Caenorhabditis elegans hel-1 (Spliceosome RNA helicase DDX39B homolog) [Q18212]

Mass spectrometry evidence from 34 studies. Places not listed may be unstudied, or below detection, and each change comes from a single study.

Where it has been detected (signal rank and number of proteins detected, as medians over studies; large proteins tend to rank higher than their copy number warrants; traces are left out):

* embryo; #84 of 1900 (1 study)
* gonad; #120 of 2500 (1 study)
* whole body; #210 of 4900 (10 studies, middle half 160 to 370)
* whole animal; #230 of 4300 (5 studies, 81 to 480)
* L4 larva; #260 of 3800 (2 studies, 240 to 270)
* larva; #290 of 3300 (1 study)
* young adult; #280 of 3000 (4 studies, 270 to 340)
* dauer larva; #290 of 3100 (1 study)
* whole organism; #380 of 4100 (6 studies, 210 to 430)
* gravid adult; #360 of 3400 (1 study)
* adult worm; #330 of 2100 (1 study)
* intestine; #410 of 2100 (1 study)
* whole worm; #340 of 1400 (1 study)

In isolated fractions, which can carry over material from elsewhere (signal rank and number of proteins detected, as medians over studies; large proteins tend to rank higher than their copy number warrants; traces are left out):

* whole-animal lysate, soluble fraction; #130 of 4000 (1 study)
* L4 larva, mitochondria; #270 of 5900 (1 study)
* whole-animal lysate, insoluble fraction; #340 of 2700 (1 study)
* whole animal, insoluble fraction; #480 of 3900 (1 study)
* whole animal, polysomes; #490 of 2900 (1 study)

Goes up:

* day 6 vs day 0, wild type [insoluble protein aggregates from Caenorhabditis elegans]: 1.9-fold (n=3)

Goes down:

* daf-2(e1370) vs wild type, both at day 15 of adulthood [whole adult C. elegans worms]: 1.8-fold (n=4)

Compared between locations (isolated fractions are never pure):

* gonad vs intestine, single-worm tissue [Caenorhabditis elegans]: 3.6-fold higher (n=6)
* gonad vs intestine, tissue pooled from five worms [Caenorhabditis elegans]: 1.9-fold higher (n=4)
* gonad vs intestine [Caenorhabditis elegans]: 3-fold higher (n=3)